Title: Secreted proteome of human HBEC34-KT bronchial epithelial cells in serum-free culture [1-210 of 5046]

HBEC34-KT cells are normal human bronchial epithelial cells immortalized with CDK4 and telomerase. They serve as a non-tumour comparison for neuroendocrine lung cancer lines. After growth in keratinocyte serum-free medium, the cells were placed for 24 h in the same medium without pituitary extract or EGF, and the proteins in the conditioned medium were analysed.

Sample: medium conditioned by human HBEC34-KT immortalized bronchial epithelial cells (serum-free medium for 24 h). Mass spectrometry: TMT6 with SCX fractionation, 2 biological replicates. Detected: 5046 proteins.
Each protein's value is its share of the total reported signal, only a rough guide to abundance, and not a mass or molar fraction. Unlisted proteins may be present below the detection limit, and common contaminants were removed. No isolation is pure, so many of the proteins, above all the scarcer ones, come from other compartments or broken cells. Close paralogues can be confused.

Rank,Gene,Accession,Description,Amount (%),Annotated in
1,FN1,P02751,Fibronectin,3.1,secreted and extracellular space
2,LAMA3,Q16787,Laminin subunit alpha-3,2.1,secreted and extracellular space
3,LAMC2,Q13753,Laminin subunit gamma-2,1.8,secreted and extracellular space
4,C3,P01024,Complement C3,1.4,secreted and cell surface
5,THBS1,P07996,Thrombospondin-1,1.3,secreted and cell surface
6,LAMB3,Q13751,Laminin subunit beta-3,1.1,secreted and extracellular space
7,TGFBI,Q15582,Transforming growth factor-beta-induced protein ig-h3,1,secreted and extracellular space
8,HSPG2,P98160,Basement membrane-specific heparan sulfate proteoglycan core protein,0.97,secreted and extracellular space
9,ANXA2,P07355,Annexin A2,0.85,secreted and extracellular space
10,PLEC,Q15149,Plectin,0.8,cytoplasm and cytoskeleton
11,AGRN,O00468,Agrin,0.78,secreted and extracellular space
12,LAMA5,O15230,Laminin subunit alpha-5,0.65,secreted and extracellular space
13,SERPINE1,P05121,Plasminogen activator inhibitor 1,0.57,secreted
14,APP,P05067,Amyloid-beta precursor protein,0.55,cell membrane and membrane
15,AHNAK,Q09666,Neuroblast differentiation-associated protein AHNAK,0.52,nucleus
16,CLSTN1,O94985,Calsyntenin-1,0.52,postsynaptic cell membrane and endoplasmic reticulum
17,LAMB1,P07942,Laminin subunit beta-1,0.46,secreted and extracellular space
18,COL7A1,Q02388,Collagen alpha-1(VII) chain,0.44,secreted and extracellular space
19,MYH9,P35579,Myosin-9,0.43,cytoplasm and cytoskeleton
20,FLNB,O75369,Filamin-B,0.43,cytoplasm and cell cortex
21,PLAU,E7ET40,E7ET40_HUMAN Urokinase-type plasminogen activator chain B,0.42,
22,FLNA,P21333,Filamin-A,0.39,cytoplasm and cell cortex
23,CTSD,P07339,Cathepsin D,0.39,lysosome and melanosome
24,SFN,P31947,14-3-3 protein sigma,0.38,cytoplasm and nucleus
25,SERPINB5,P36952,Serpin B5,0.37,secreted and extracellular space
26,S100A2,P29034,Protein S100-A2,0.35,
27,P4HB,P07237,Protein disulfide-isomerase,0.35,endoplasmic reticulum and melanosome
28,FST,P19883,Follistatin,0.34,secreted and nucleus
29,ANXA1,P04083,Annexin A1,0.32,nucleus and cytoplasm
30,KRT19,P08727,"Keratin, type I cytoskeletal 19",0.32,
31,PXDN,Q92626,Peroxidasin homolog,0.31,secreted and extracellular space
32,LGALS3BP,Q08380,Galectin-3-binding protein,0.31,secreted and extracellular space
33,NUCB1,Q02818,Nucleobindin-1,0.3,Golgi and cytoplasm
34,S100A8,P05109,Protein S100-A8,0.3,secreted and cytoplasm
35,HSPA5,P11021,Endoplasmic reticulum chaperone BiP,0.3,endoplasmic reticulum and melanosome
36,HSP90B1,P14625,Endoplasmin,0.29,endoplasmic reticulum and sarcoplasmic reticulum lumen
37,MSN,P26038,Moesin,0.29,cell membrane and cytoplasm
38,LAMC1,P11047,Laminin subunit gamma-1,0.28,secreted and extracellular space
39,C1R,P00736,Complement C1r subcomponent,0.28,secreted and cell surface
40,GPC1,P35052,Glypican-1,0.27,cell membrane and endosome
41,VIM,P08670,Vimentin,0.27,cytoplasm and cytoskeleton
42,ACTN1,P12814,Alpha-actinin-1,0.26,cytoplasm and cytoskeleton
43,SPTAN1,Q13813,"Spectrin alpha chain, non-erythrocytic 1",0.25,cytoplasm and cytoskeleton
44,SERPINB7,O75635,Serpin B7,0.25,cytoplasm
45,HSP90AA1,P07900,Heat shock protein HSP 90-alpha,0.25,nucleus and cytoplasm
46,CFB,B4E1Z4,B4E1Z4_HUMAN Complement factor B,0.24,
47,CFI,P05156,Complement factor I,0.24,secreted and extracellular space
48,CAST,P20810,Calpastatin,0.24,
49,DYNC1H1,Q14204,Cytoplasmic dynein 1 heavy chain 1,0.23,cytoplasm and cytoskeleton
50,LMNA,P02545,Prelamin-A/C,0.23,nucleus and nucleoplasm
51,VCL,P18206,Vinculin,0.22,cell membrane and cell junction
52,MAP4,P27816,Microtubule-associated protein 4,0.21,cytoplasm and cytoskeleton
53,SDF4,Q9BRK5,45 kDa calcium-binding protein,0.21,Golgi and cytoplasm
54,CPA4,Q9UI42,Carboxypeptidase A4,0.21,secreted
55,IGFBP7,Q16270,Insulin-like growth factor-binding protein 7,0.2,secreted
56,PDIA3,P30101,Protein disulfide-isomerase A3,0.2,endoplasmic reticulum and melanosome
57,INS,P01308,Insulin,0.2,secreted
58,APLP2,Q06481,Amyloid beta precursor like protein 2,0.2,cell membrane and nucleus
59,CD109,Q6YHK3,CD109 antigen,0.2,cell membrane
60,APOE,P02649,Apolipoprotein E,0.2,secreted and extracellular space
61,S100A6,P06703,Protein S100-A6,0.2,nucleus and cytoplasm
62,GM2A,P17900,Ganglioside GM2 activator,0.19,lysosome
63,PKM,P14618,Pyruvate kinase PKM,0.19,cytoplasm and nucleus
64,QSOX1,O00391,Sulfhydryl oxidase 1,0.19,Golgi and secreted
65,FGFBP1,Q14512,Fibroblast growth factor-binding protein 1,0.19,secreted and extracellular space
66,GSN,P06396,Gelsolin,0.19,cytoplasm and cytoskeleton
67,MET,P08581,Hepatocyte growth factor receptor,0.19,membrane and secreted
68,BMP1,P13497,Bone morphogenetic protein 1,0.19,Golgi and secreted
69,SULF2,Q8IWU5,Extracellular sulfatase Sulf-2,0.19,endoplasmic reticulum and Golgi
70,HTRA1,Q92743,Serine protease HTRA1,0.18,cell membrane and secreted
71,SPTBN1,Q01082,"Spectrin beta chain, non-erythrocytic 1",0.18,cytoplasm and cytoskeleton
72,ANXA5,P08758,Annexin A5,0.18,
73,LGALS1,P09382,Galectin-1,0.18,secreted and extracellular space
74,FASN,P49327,Fatty acid synthase,0.18,cytoplasm and melanosome
75,CTSB,P07858,Cathepsin B,0.17,lysosome and melanosome
76,EEF2,P13639,Elongation factor 2,0.17,cytoplasm and nucleus
77,FAT2,Q9NYQ8,Protocadherin Fat 2,0.17,cell membrane and cell junction
78,DSP,P15924,Desmoplakin,0.17,cell junction and desmosome
79,EZR,P15311,Ezrin,0.17,apical cell membrane and cell projection
80,ENO1,P06733,Alpha-enolase,0.16,cytoplasm and cell membrane
81,ATRN,O75882,Attractin,0.16,cell membrane and secreted
82,PDIA4,P13667,Protein disulfide-isomerase A4,0.16,endoplasmic reticulum and melanosome
83,INHBA,P08476,Inhibin beta A chain,0.16,secreted
84,PTPRF,P10586,Receptor-type tyrosine-protein phosphatase F,0.16,membrane
85,ACTN4,O43707,Alpha-actinin-4,0.16,nucleus and cytoplasm
86,OLFML2A,Q68BL7,Olfactomedin-like protein 2A,0.15,secreted
87,MMP14,P50281,Matrix metalloproteinase-14,0.15,cell membrane and melanosome
88,MACF1,Q9UPN3,"Microtubule-actin cross-linking factor 1, isoforms 1/2/3/4/5",0.15,cytoplasm and cytoskeleton
89,HSPA8,P11142,Heat shock cognate 71 kDa protein,0.15,cytoplasm and melanosome
90,EFEMP1,Q12805,EGF-containing fibulin-like extracellular matrix protein 1,0.15,secreted and extracellular space
91,LDHA,P00338,L-lactate dehydrogenase A chain,0.15,cytoplasm
92,SLPI,P03973,Antileukoproteinase,0.15,secreted
93,PLS3,P13797,Plastin-3,0.15,cytoplasm
94,SPINT1,O43278,Kunitz-type protease inhibitor 1,0.15,secreted and cytoplasm
95,IQGAP1,P46940,Ras GTPase-activating-like protein IQGAP1,0.15,cell membrane and nucleus
96,TPM1,P09493,Tropomyosin alpha-1 chain,0.14,cytoplasm and cytoskeleton
97,S100A9,P06702,Protein S100-A9,0.14,secreted and cytoplasm
98,PGK1,P00558,Phosphoglycerate kinase 1,0.14,cytoplasm and cytosol
99,YWHAE,P62258,14-3-3 protein epsilon,0.14,nucleus and cytoplasm
100,KLK10,O43240,Kallikrein-10,0.14,secreted
101,GAPDH,P04406,Glyceraldehyde-3-phosphate dehydrogenase,0.13,cytoplasm and cytosol
102,CDH1,P12830,Cadherin-1,0.13,cell junction and adherens junction
103,FSTL1,Q12841,Follistatin-related protein 1,0.13,secreted
104,TLN1,Q9Y490,Talin-1,0.13,cell projection and ruffle membrane
105,HEXB,P07686,Beta-hexosaminidase subunit beta,0.13,lysosome and cytoplasmic vesicle
106,COL5A2,P05997,Collagen alpha-2(V) chain,0.13,secreted and extracellular space
107,STIP1,P31948,Stress-induced-phosphoprotein 1,0.13,cytoplasm and nucleus
108,AHNAK2,Q8IVF2,Protein AHNAK2,0.13,nucleus
109,TAGLN2,P37802,Transgelin-2,0.13,
110,NCL,P19338,Nucleolin,0.13,nucleus and nucleolus
111,PRKDC,P78527,DNA-dependent protein kinase catalytic subunit,0.13,nucleus and nucleolus
112,ACTA2,P62736,"Actin, aortic smooth muscle",0.12,cytoplasm and cytoskeleton
113,TPR,P12270,Nucleoprotein TPR,0.12,nucleus and nuclear pore complex
114,MYH10,P35580,Myosin-10,0.12,cell projection and lamellipodium
115,IGFBP3,P17936,Insulin-like growth factor-binding protein 3,0.12,secreted and nucleus
116,CTSV,O60911,Cathepsin L2,0.12,lysosome
117,HSPA4,P34932,Heat shock 70 kDa protein 4,0.12,cytoplasm
118,SPARC,P09486,SPARC,0.12,secreted and extracellular space
119,LCN2,P80188,Neutrophil gelatinase-associated lipocalin,0.12,secreted and cytoplasmic granule lumen
120,ANXA6,P08133,Annexin A6,0.12,cytoplasm and melanosome
121,LDLR,P01130,Low-density lipoprotein receptor,0.12,cell membrane and membrane
122,PPIB,P23284,Peptidyl-prolyl cis-trans isomerase B,0.12,virion and endoplasmic reticulum
123,CLTC,Q00610,Clathrin heavy chain 1,0.12,cytoplasmic vesicle membrane and membrane
124,B2M,P61769,Beta-2-microglobulin,0.12,secreted and cell surface
125,SERPINB2,P05120,Plasminogen activator inhibitor 2,0.12,cytoplasm and secreted
126,NUMA1,Q14980,Nuclear mitotic apparatus protein 1,0.11,nucleus and nucleoplasm
127,EIF3A,Q14152,Eukaryotic translation initiation factor 3 subunit A,0.11,cytoplasm
128,CST3,P01034,Cystatin-C,0.11,secreted
129,CALR,P27797,Calreticulin,0.11,endoplasmic reticulum and cytoplasm
130,VCP,P55072,Transitional endoplasmic reticulum ATPase,0.11,cytoplasm and cytosol
131,PLTP,P55058,Phospholipid transfer protein,0.11,secreted and nucleus
132,CFH,P08603,Complement factor H,0.11,secreted
133,MGAT1,P26572,"Alpha-1,3-mannosyl-glycoprotein 2-beta-N-acetylglucosaminyltransferase",0.11,Golgi and cytoplasm
134,LOXL2,Q9Y4K0,Lysyl oxidase homolog 2,0.11,secreted and extracellular space
135,CCN1,O00622,CCN family member 1,0.11,secreted
136,PSAP,P07602,Prosaposin,0.11,lysosome and secreted
137,LSR,Q86X29,Lipolysis-stimulated lipoprotein receptor,0.11,cell membrane and cell junction
138,SERPINF1,P36955,Pigment epithelium-derived factor,0.11,secreted and melanosome
139,GALNT2,Q10471,Polypeptide N-acetylgalactosaminyltransferase 2,0.11,Golgi and secreted
140,LIMA1,Q9UHB6,LIM domain and actin-binding protein 1,0.11,cytoplasm and cell junction
141,MVP,Q14764,Major vault protein,0.1,cytoplasm and nucleus
142,SEMA4B,Q9NPR2,Semaphorin-4B,0.1,membrane
143,CAP1,Q01518,Adenylyl cyclase-associated protein 1,0.1,cell membrane
144,MMP2,P08253,72 kDa type IV collagenase,0.1,secreted and extracellular space
145,HSP90AB1,P08238,Heat shock protein HSP 90-beta,0.1,cytoplasm and melanosome
146,ALDOA,P04075,Fructose-bisphosphate aldolase A,0.1,cytoplasm and myofibril
147,PDCD6IP,Q8WUM4,Programmed cell death 6-interacting protein,0.099,cytoplasm and cytosol
148,HYOU1,Q9Y4L1,Hypoxia up-regulated protein 1,0.099,endoplasmic reticulum
149,CAPZB,P47756,F-actin-capping protein subunit beta,0.098,cytoplasm and cytoskeleton
150,LGALS3,P17931,Galectin-3,0.096,cytoplasm and nucleus
151,SPINK5,Q9NQ38,Serine protease inhibitor Kazal-type 5,0.096,secreted
152,MAP1B,P46821,Microtubule-associated protein 1B,0.096,cytoplasm and cytoskeleton
153,GPI,P06744,Glucose-6-phosphate isomerase,0.095,cytoplasm and secreted
154,SAA1,P0DJI8,Serum amyloid A-1 protein,0.095,secreted
155,YWHAZ,P63104,14-3-3 protein zeta/delta,0.095,cytoplasm and melanosome
156,TPM4,P67936,Tropomyosin alpha-4 chain,0.094,cytoplasm and cytoskeleton
157,GANAB,Q14697,Neutral alpha-glucosidase AB,0.094,endoplasmic reticulum and Golgi
158,ERO1A,Q96HE7,ERO1-like protein alpha,0.093,endoplasmic reticulum and Golgi
159,GALNT5,Q7Z7M9,Polypeptide N-acetylgalactosaminyltransferase 5,0.092,Golgi
160,ANXA8,P13928,Annexin A8,0.092,
161,DMKN,Q6E0U4,Dermokine,0.092,secreted
162,CPE,P16870,Carboxypeptidase E,0.092,cytoplasmic vesicle and secretory vesicle
163,NPC2,P61916,NPC intracellular cholesterol transporter 2,0.091,secreted and endoplasmic reticulum
164,ATP5F1A,P25705,"ATP synthase F(1) complex subunit alpha, mitochondrial",0.091,mitochondrion and cell membrane
165,CD9,P21926,CD9 antigen,0.09,cell membrane and membrane
166,CTTN,Q14247,Src substrate cortactin,0.089,cytoplasm and cytoskeleton
167,PDIA6,Q15084,Protein disulfide-isomerase A6,0.089,endoplasmic reticulum and cell membrane
168,CFL1,P23528,Cofilin-1,0.089,nucleus and cytoplasm
169,CAPG,P40121,Macrophage-capping protein,0.089,nucleus and cytoplasm
170,WDR1,O75083,WD repeat-containing protein 1,0.089,cytoplasm and cytoskeleton
171,PDLIM1,O00151,PDZ and LIM domain protein 1,0.088,cytoplasm and cytoskeleton
172,HSPA9,P38646,"Stress-70 protein, mitochondrial",0.088,mitochondrion and nucleus
173,CALD1,Q05682,Caldesmon,0.087,cytoplasm and cytoskeleton
174,PLOD1,Q02809,"Procollagen-lysine,2-oxoglutarate 5-dioxygenase 1",0.086,rough endoplasmic reticulum membrane
175,KTN1,Q86UP2,Kinectin,0.086,endoplasmic reticulum
176,LTBP2,Q14767,Latent-transforming growth factor beta-binding protein 2,0.086,secreted and extracellular space
177,BASP1,P80723,Brain acid soluble protein 1,0.085,cell membrane and cell projection
178,HLA-C,P10321,"HLA class I histocompatibility antigen, C alpha chain",0.085,cell membrane and endoplasmic reticulum
179,RPS27A,P62979,Ubiquitin-ribosomal protein eS31 fusion protein,0.084,cytoplasm and nucleus
180,HK1,P19367,Hexokinase-1,0.083,mitochondrion and cytoplasm
181,PRKCSH,P14314,Glucosidase 2 subunit beta,0.083,endoplasmic reticulum
182,TKT,P29401,Transketolase,0.082,
183,PPIA,P62937,Peptidyl-prolyl cis-trans isomerase A,0.082,cytoplasm and secreted
184,ARHGDIA,P52565,Rho GDP-dissociation inhibitor 1,0.081,cytoplasm
185,CTSZ,Q9UBR2,Cathepsin Z,0.081,lysosome
186,EEF1A2,Q05639,Elongation factor 1-alpha 2,0.081,endoplasmic reticulum
187,TNKS1BP1,Q9C0C2,182 kDa tankyrase-1-binding protein,0.081,nucleus and cytoplasm
188,UBA1,P22314,Ubiquitin-like modifier-activating enzyme 1,0.08,cytoplasm and mitochondrion
189,TIMP1,P01033,Metalloproteinase inhibitor 1,0.08,secreted
190,TIMP2,P16035,Metalloproteinase inhibitor 2,0.079,secreted
191,RDX,P35241,Radixin,0.079,cell membrane and cytoplasm
192,SRPX,P78539,Sushi repeat-containing protein SRPX,0.078,cell surface
193,ACLY,P53396,ATP-citrate synthase,0.078,cytoplasm and cytosol
194,EEA1,Q15075,Early endosome antigen 1,0.078,cytoplasm and early endosome membrane
195,TPM3,P06753,Tropomyosin alpha-3 chain,0.078,cytoplasm and cytoskeleton
196,RRBP1,Q9P2E9,Ribosome-binding protein 1,0.078,endoplasmic reticulum
197,AHCY,P23526,Adenosylhomocysteinase,0.078,cytoplasm and melanosome
198,FSCN1,Q16658,Fascin,0.078,cytoplasm and cytosol
199,FAT1,Q14517,Protocadherin Fat 1,0.077,cell membrane and nucleus
200,GAS6,Q14393,Growth arrest-specific protein 6,0.077,secreted
201,RNH1,P13489,Ribonuclease inhibitor,0.076,cytoplasm and nucleus
202,EIF4G1,Q04637,Eukaryotic translation initiation factor 4 gamma 1,0.076,cytoplasm and nucleus
203,TALDO1,P37837,Transaldolase,0.075,nucleus and cytoplasm
204,EPRS1,P07814,Bifunctional glutamate/proline--tRNA ligase,0.075,cytoplasm and cytosol
205,FUBP1,Q96AE4,Far upstream element-binding protein 1,0.074,nucleus
206,HSPD1,P10809,"60 kDa heat shock protein, mitochondrial",0.074,mitochondrion
207,EEF1D,P29692,Elongation factor 1-delta,0.074,nucleus
208,TPM2,P07951,Tropomyosin beta chain,0.074,cytoplasm and cytoskeleton
209,B4GALT1,P15291,"Beta-1,4-galactosyltransferase 1",0.073,Golgi and cell membrane
210,FBLN1,P23142,Fibulin-1,0.073,secreted and extracellular space

Basement-membrane components dominate, including fibronectin, laminin-332 chains (LAMA3, LAMC2, LAMB3), laminin alpha-5, perlecan and collagen VII, as expected from a basal-type airway epithelium. Complement C3, factor B, factor I and C1r are also secreted, consistent with the known capacity of airway epithelium to make complement components.